**Caenorhabditis elegans C25H3.9 (NADH dehydrogenase [ubiquinone] 1 beta subcomplex subunit 5, mitochondrial)**

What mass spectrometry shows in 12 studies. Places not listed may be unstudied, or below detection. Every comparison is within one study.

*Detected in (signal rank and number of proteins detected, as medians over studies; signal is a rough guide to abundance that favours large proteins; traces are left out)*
- whole animal; no. 1200 of 6000 (1 study)
- dauer larva; no. 980 of 3100 (1 study)
- larva; no. 1100 of 3300 (1 study)
- intestine; no. 880 of 2100 (1 study)
- gonad; no. 1000 of 2500 (1 study)
- whole organism; no. 1400 of 4100 (2 studies, 1200 to 1500)
- young adult; no. 1700 of 5200 (2 studies, 820 to 2600)
- whole body; no. 1800 of 5100 (3 studies, 1400 to 2000)

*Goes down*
- UV-B (60 mJ/cm2, 6 h) vs mock treatment [whole L1 larvae of Caenorhabditis elegans (wild type N2)]: 1.6× (n=5)
- added Sip1 vs no added chaperone [soluble fraction of lysate from non-synchronized hsp-17 deletion Caenorhabditis elegans heated at 37 °C]: 1.7× (n=4)
- day 5 vs day 1 of adulthood, wild type [whole adult C. elegans worms]: 1.7× (n=4)
- day 15 vs day 1 of adulthood, wild type [whole adult C. elegans worms]: 2.2× (n=4)

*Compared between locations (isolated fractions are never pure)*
- gonad vs intestine, tissue pooled from five worms [Caenorhabditis elegans]: 2.4× lower (n=4)